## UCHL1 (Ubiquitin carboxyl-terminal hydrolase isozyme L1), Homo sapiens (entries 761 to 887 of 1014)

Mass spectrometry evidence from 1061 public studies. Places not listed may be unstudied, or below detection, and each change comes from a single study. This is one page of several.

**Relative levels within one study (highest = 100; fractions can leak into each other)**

fractions of trophectoderm stem cells: whole 100, extracellular vesicles 93, nanovesicles 13
skull 100, vertebra 28
adipocytes 100, white adipose tissue 38, stromal vascular fraction 4
RPE1 cells 100, HEK293T cells 16, U2OS cells 3, HCT116 cells 2
SNU-182 cells 100, HLF cells 74, HLE cells 70, PH5CH hepatocytes 45, down to HepG2 cells 1
BLM cells 100, NCI-H2030 cells 60, LPS141 cells 57, SK-MEL-147 cells 54, down to SK-MEL-2 cells 2
MM.1S cells extracellular vesicles 100, U266 cells extracellular vesicles 97, H929 cells extracellular vesicles 1
cancer-associated fibroblasts culture medium 100, lung cancer cell lines culture medium 88, colorectal cancer cell lines culture medium 38, pancreatic cancer cell lines culture medium 29
A549 cells 100, HEK293 cells 89, GAMG cells 67, HepG2 cells 1, down to LNCaP cells 1
SNU-182 cells 100, HLF cells 74, HLE cells 70, PH5CH cells 45, down to HepG2 cells 1
NCI-H1437 cells culture medium 100, NCI-H23 cells culture medium 61, NCI-H1975 cells culture medium 8
GIN28 cells membranes 100, astrocytes membranes 91, GIN8 cells membranes 68, GIN31 cells membranes 7
pancreatic stellate cells 100, PANC-1 and stellate cell co-culture 20
pancreatic stellate cells 100, PANC-1 and stellate cell co-culture 15
KURAMOCHI cells 100, CaOV3 cells 88, NIH:OVCAR-3 cells 71, JHOC-5 cells 65, down to OVSAHO cells 12
fractions of neural stem cells: cytosol 100, whole 87, nucleus 24
BT-549 cells 100, MCF10A cells 28, MDA-MB-231 cells 2
fractions of aorta: whole extract 100, anion exchange early peak 31, anion exchange late peak 26
fractions of aorta: whole extract 100, anion exchange late peak 8, heparin cation exchange peak 6

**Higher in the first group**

doxycycline-induced EWSR1-FLI1 knockdown vs untreated, in human A673 Ewing sarcoma cells with doxycycline-inducible EWSR1-FLI1 shRNA: 1.6x (n=3)
osteogenic induction for 14 days vs growth medium (day 0), mock control cells, in human ASC/TERT1 adipose-derived mesenchymal stem cells carrying an empty vector: 9.4x (n=3)
osteogenic induction for 14 days vs growth medium (day 0), control shRNA cells, in human ASC/TERT1 adipose-derived mesenchymal stem cells carrying a control shRNA vector: 4.9x (n=3)
EBV infection (2 days) vs uninfected, in primary B cells isolated from human peripheral blood and cultured: 3.6x (n=3)
EBV infection (4 days) vs uninfected, in primary B cells isolated from human peripheral blood and cultured: 6.4x (n=3)
EBV infection (7 days) vs uninfected, in primary B cells isolated from human peripheral blood and cultured: 3.7x (n=3)
EBV infection (14 days) vs uninfected, in primary B cells isolated from human peripheral blood and cultured: 2.4x (n=3)
EBV infection (28 days) vs uninfected, in primary B cells isolated from human peripheral blood and cultured: 3.9x (n=3)
24 h after induction vs uninduced, both DMSO vehicle, in chromatin fraction of human BLaER1 cells: 1.6x (n=3)
BT-549 triple-negative breast cancer cells vs non-tumorigenic MCF-10A cells, in human BT-549 breast cancer cells vs human MCF-10A breast epithelial cells: 3.4x (n=9)
day 70 vs day 0 of differentiation, in human cerebral organoids derived from stem cells: 2.4x (n=4)
day 120 vs day 0 of differentiation, in human cerebral organoids derived from stem cells: 3.2x (n=4)
48 h after BCR stimulation vs before stimulation, in primary chronic lymphocytic leukemia B cells from peripheral blood of patients, cultured ex vivo: 2.5x (n=6)
96 h after BCR stimulation vs before stimulation, in primary chronic lymphocytic leukemia B cells from peripheral blood of patients, cultured ex vivo: 3.1x (n=6)
neurons vs neural progenitor cells, in cortical neurons differentiated from human induced pluripotent stem cells vs neural progenitor cells differentiated from human induced pluripotent stem cells: 8.4x (n=6)
cortical organoids (IDMA medium) vs undifferentiated iPSCs, in 10-week cortical organoids differentiated from human induced pluripotent stem cells vs human induced pluripotent stem cells (UCLiOO017-A-1 line): 3.5x (n=3)
cortical organoids (BrainPhys medium) vs undifferentiated iPSCs, in 10-week cortical organoids differentiated from human induced pluripotent stem cells vs human induced pluripotent stem cells (UCLiOO017-A-1 line): 1.9x (n=3)
14 days of differentiation (PBS) vs undifferentiated, in human neural stem cells differentiated in culture for 14 days vs human neural stem cells in culture: 1.7x (n=3)
30 days of differentiation vs undifferentiated stem cells, in human neocortex-derived neuroepithelial stem cell cultures: 1.9x (n=3)
90 days of differentiation vs undifferentiated stem cells, in human neocortex-derived neuroepithelial stem cell cultures: 2.2x (n=3)
120 days of differentiation vs undifferentiated stem cells, in human neocortex-derived neuroepithelial stem cell cultures: 2x (n=2)
UVA irradiation (7 days) vs unirradiated, in primary normal human epidermal keratinocytes (NHEK) expanded in culture: 5x (n=3)
ADAM12S overexpression vs ZsGreen control, in human H1688 small cell lung cancer cells stably expressing ZsGreen: 1.7x (n=3)
MRPS31 knockout vs wild type, in human HEK293 cells: 1.7x (n=4)
GTPBP8 knockout vs wild type, in mitochondria isolated from human HEK293 cells: 1.5x (n=3)
DMAC1 knockout vs wild type, in human HEK293T cells: 1.9x (n=3)
PNPLA3-I148M vs wild-type PNPLA3, in human Hep3B hepatoma cells with endogenous PNPLA3 (HiBiT-tagged): 4.4x (n=8)
PNPLA3-I148M vs wild-type PNPLA3, both treated with oleic acid for 16 h, in human Hep3B hepatoma cells with endogenous PNPLA3 (HiBiT-tagged): 3.7x (n=8)
HNF4A DNA-binding domain deletion vs wild type, at day 9, in hepatic progenitor cells (day 9 of differentiation) derived from human embryonic stem cells: 3.4x (n=4)
HNF4A SUMO consensus motif mutant (K365R, D367A) vs wild type, at day 9, in hepatic progenitor cells (day 9 of differentiation) derived from human embryonic stem cells: 2.2x (n=4)
HNF4A DNA-binding domain deletion vs wild type, at day 16, in immature hepatocytes (day 16 of differentiation) derived from human embryonic stem cells: 6x (n=4)
serum-free substitute vs fetal bovine serum at seeding, 1 week culture, in 3D spheroids of primary human hepatocytes: 1.5x (n=4)
venetoclax-azacitidine resistant subline vs parental, in human HL-60 acute myeloid leukemia cells: quantified only in resistant (n=4)
ionizing radiation-induced senescence vs proliferating cells, in human hTERT RPE-1 retinal pigment epithelial cells: 2.4x (n=4)
SARS-CoV infection (48 h) vs mock, in human Huh7 hepatoma cells: 1.3x (n=3)
replicative senescent vs proliferative, both ATP-supplemented, in NP-40-insoluble fraction of human IMR90 lung fibroblasts: 1.7x (n=4)
Inflachromene (5 days) vs untreated, in proliferative early-passage human IMR90 lung fibroblasts: 2.1x (n=3)
serum starvation (0.01% FBS, 1 day) vs complete medium, in proliferative early-passage human IMR90 lung fibroblasts: 2.3x (n=3)
FAM134A/B/C triple knockout vs wild type, in day-12 induced neurons derived from human H9 embryonic stem cells: 1.5x (n=3)
FAM134A/B/C and TEX264 quadruple knockout vs wild type, in day-12 induced neurons derived from human H9 embryonic stem cells: 1.4x (n=3)
FAM134A/B/C, TEX264 and CCPG1 quintuple knockout vs wild type, in day-12 induced neurons derived from human H9 embryonic stem cells: 2.1x (n=3)
CCPG1 loss added to FAM134A/B/C and TEX264 quadruple knockout (quintuple vs quadruple knockout), in day-12 induced neurons derived from human H9 embryonic stem cells: 1.6x (n=3)
9 days of differentiation vs undifferentiated iPSCs, in human iPSC-derived NGN2-induced glial-free excitatory neurons (igNeurons) differentiated from iPSCs: 3.2x (n=3)
day 40 neurons vs undifferentiated iPSCs, in human iPSC-derived NGN2-induced glial-free excitatory neurons (igNeurons) differentiated from iPSCs: 3.6x (n=3)
day 7 of neuronal induction vs undifferentiated iPSCs, in human iPSC-derived cells carrying doxycycline-inducible NGN2, cultured feeder-free: 2.6x (n=3)
day 14 of neuronal induction vs undifferentiated iPSCs, in human iPSC-derived cells carrying doxycycline-inducible NGN2, cultured feeder-free: 2.6x (n=3)
iPSC 201B7 vs parental dermal fibroblasts, in human induced pluripotent stem cells 201B7 vs human dermal fibroblasts HDF1388 in culture: 4.5x (n=3)
day 10 of neuronal differentiation vs undifferentiated iPSCs, in human KOLF2.1J iPSCs differentiated into neurons in culture: 2x (n=5)
day 14 of neuronal differentiation vs undifferentiated iPSCs, in human KOLF2.1J iPSCs differentiated into neurons in culture: 2.4x (n=5)
day 21 of neuronal differentiation vs undifferentiated iPSCs, in human KOLF2.1J iPSCs differentiated into neurons in culture: 3.3x (n=5)
day 28 of neuronal differentiation vs undifferentiated iPSCs, in human KOLF2.1J iPSCs differentiated into neurons in culture: 3.2x (n=5)
day 34 vs day 22 of differentiation, in kidney organoids differentiated from human induced pluripotent stem cells: 3.4x (n=3)
hepatocellular carcinoma tumor vs adjacent non-tumor tissue, in liver tissue from patients with hepatocellular carcinoma: 2.2x (n=124)
day 15 of differentiation vs day 0, wild type, in human LUHMES cells differentiated towards neurons in culture: 3.2x (n=3)
lung tumor vs normal tumor-adjacent tissue, in lung tissue of non-small cell lung cancer patients: 2x (n=25)
large cell neuroendocrine carcinoma vs adenocarcinoma, in early-stage non-small cell lung cancer tumours: 2.5x (n=10)
M1 polarization (LPS + IFN-gamma) vs M2 polarization (IL-4 + IL-13), in in vitro polarized macrophages derived from blood monocytes of healthy donors: 1.7x (n=3)
differentiation time point 10 vs time point 1, in human iPSC-derived patterned motor neurons: 2.5x (n=2)
CAF-induced MDSC vs immature dendritic cells, in monocyte-derived myeloid cells from healthy human blood donors: 2.6x (n=3)
IGF1 supplementation vs none, day 8 of differentiation, in primary human myotubes differentiated in culture from skeletal muscle myoblasts in serum-free medium: 1.5x (n=4)
IGF1 supplementation vs none, day 10 of differentiation, in primary human myotubes differentiated in culture from skeletal muscle myoblasts in serum-free medium: 1.7x (n=4)
day 10 vs day 1 of differentiation, with IGF1, in primary human myotubes differentiated in culture from skeletal muscle myoblasts in serum-free medium: 1.7x (n=4)
DNMT3L knockout vs wild type, in chromatin-enriched fraction of human H9 naive pluripotent stem cells: 2.7x (n=3)
3D neurosphere culture vs 2D monolayer culture, in iPSC-derived neural stem cells from human donors: 1.6x (n=5)
acinar cell carcinoma vs normal, in formalin-fixed paraffin-embedded pancreas tissue from people: 6x (n=9)
pancreatic ductal adenocarcinoma vs normal, in formalin-fixed paraffin-embedded pancreas tissue from people: 2.7x (n=9)
HFrEF with right ventricular dysfunction vs non-failing donor hearts, in right ventricular myocardium of human hearts: 2.1x (n=10)
10 µM TBBPA vs DMSO (8 days), in in vitro differentiated human SGBS adipocytes: 1.6x (n=4)
differentiation for 10 days vs undifferentiated, wild type, in human SH-SY5Y neuroblastoma cells: 2x (n=3)
8 weeks of resistance training vs before training, type II fibers, in pooled type II muscle fibers from skeletal muscle of men: 1.5x (n=12)
8 weeks of resistance training vs before training, type II fibers, in pooled type II muscle fibers from skeletal muscle of women: 1.6x (n=12)
after vs before 4 weeks of resistance training, in pooled Type II muscle fibres from vastus lateralis of young men in the resistance training group: 1.7x (n=9)
day 90 vs day 60, in intact dorsal forebrain-enriched telencephalic organoids grown from human H9 embryonic stem cells: 1.4x (n=3)
temozolomide for 6 days vs untreated, in human U251 glioblastoma cells under continuous temozolomide treatment: 1.6x (n=5)
fibroid vs myometrium, in uterine fibroid tissue from women undergoing surgery vs uterine myometrium tissue from women undergoing surgery for uterine fibroids: 1.4x (n=39)
severe obesity vs non-obese controls, in visceral abdominal adipose tissue of adults: 2x (n=16)

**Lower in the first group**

22Rv1 prostate cancer cells vs benign RWPE-1 cells, both in MEM, in human 22Rv1 prostate cancer cells vs human RWPE-1 benign prostate epithelial cells: quantified only in RWPE-1 MEM (n=3)
shRPL3 with RPL3L expression vs parental RPL3-expressing cells, both with doxycycline for 8 days, in human AC16 cardiomyocyte cell line cells: 1.6x (n=3)
Alzheimer's disease vs age-matched controls, in angular gyrus of human brain, sarkosyl-insoluble fraction: 1.6x (n=44)
HIV-1 and SARS-CoV-2 co-infection vs mock, in primary human brain astrocytes cultured from healthy cortical tissue: 1.5x (n=3)
adipogenic differentiation (14 days) vs undifferentiated, in human bone marrow-derived mesenchymal stromal cells expanded in culture: 2.8x (n=5)
ERRα shRNA knockdown vs control shRNA, in human Caki-1 clear cell renal carcinoma cells: 1.6x (n=3)
INCB054329 vs vehicle in DSP-corrected organoids, in human pluripotent stem cell-derived cardiac organoids (DM-matured) with corrected DSP gene: 1.6x (n=4)
primary colorectal cancer tumour vs normal colon tissue, in formalin-fixed paraffin-embedded tissue from colorectal cancer patients: 1.6x (n=16)
primary colorectal carcinoma vs normal adjacent mucosa, in colon tissue of patients with metastatic colorectal cancer: 3.1x (n=4)
colorectal cancer tumor vs adjacent normal tissue, in colon tissue from colorectal cancer patients: 3.9x (n=45)
differentiated cells vs stem cells, in differentiated epithelial cells of human colon organoids grown in vitro vs stem cells of human colon organoids grown in vitro: 2x (n=3)
colorectal adenocarcinoma vs matched benign colonic mucosa, in colorectal adenocarcinoma tissue of colorectal cancer patients vs colonic mucosa of colorectal cancer patients: 2.7x (n=15)
rosiglitazone vs solvent control, in adipocytes differentiated in culture from stromal vascular fraction cells of human subcutaneous adipose tissue: 3.3x (n=7)
embryoid bodies vs iPSCs, in embryoid bodies differentiated from human hi12 iPSCs vs human hi12 induced pluripotent stem cells: 1.5x (n=3)
embryoid body differentiation vs undifferentiated stem cells, in embryoid bodies differentiated from human H9 embryonic stem cells vs human H9 embryonic stem cells: 1.3x (n=3)
embryoid body differentiation vs undifferentiated stem cells, in embryoid bodies differentiated from human HS980 embryonic stem cells vs human HS980 embryonic stem cells: 1.8x (n=3)
cerebral amyloid angiopathy vs non-demented controls (Braak 0-3), in frontal cortex tissue homogenates from human donors: 1.9x (n=5)
E326K GCase overexpression vs empty vector, in human Flp-In T-REx HEK293 cells inducibly expressing V5-FLAG-tagged GCase or empty vector: 1.3x (n=2)
MG132 vs DMSO in complete medium, in human HEK293T cells: 1.6x (n=4)
MG132 vs DMSO in cysteine-free medium, in human HEK293T cells: 1.8x (n=4)
14 days on 2D polystyrene vs day 0, in CD34-positive hematopoietic stem cells from mobilized peripheral blood of healthy donors, expanded in vitro: 1.7x (n=4)
day 12 of hepatogenic differentiation vs day 0 undifferentiated, in human induced pluripotent stem cells undergoing hepatogenic differentiation: 4.9x (n=4)
day 12 of HC3X differentiation vs day 0 undifferentiated, in human induced pluripotent stem cells undergoing hepatogenic differentiation: 4.5x (n=4)
day 20 of HC3X differentiation vs day 0 undifferentiated, in human induced pluripotent stem cells undergoing hepatogenic differentiation: 8x (n=4)
HCMV infection (72 h) vs mock, in wild-type cells, in human HFF-1 foreskin fibroblasts: 1.6x (n=4)
MG132 (from 2 h after infection) vs no MG132, in vaccinia virus infection at 12 h, in human HFFF-TERT fibroblasts: 1.4x (n=3)
LYN knockout vs wild type, in secreted proteins in serum-free conditioned medium of human HS-5 bone marrow stromal cells: quantified only in LYN WT (n=3)
MERS-CoV infection (24 h) vs mock, in human Huh7 hepatoma cells: 1.3x (n=3)
induced hepatocytes vs iPSCs, both control, in induced hepatocytes differentiated from human iPSCs in culture vs human induced pluripotent stem cells: 2.3x (n=5)
day 1 vs day 0 of neuronal differentiation, in H9 human embryonic stem cells differentiating into induced neurons by NGN2 induction: 1.9x (n=2)
day 2 vs day 0 of neuronal differentiation, in H9 human embryonic stem cells differentiating into induced neurons by NGN2 induction: 2.6x (n=2)
day 4 vs day 0 of neuronal differentiation, in H9 human embryonic stem cells differentiating into induced neurons by NGN2 induction: 3.9x (n=2)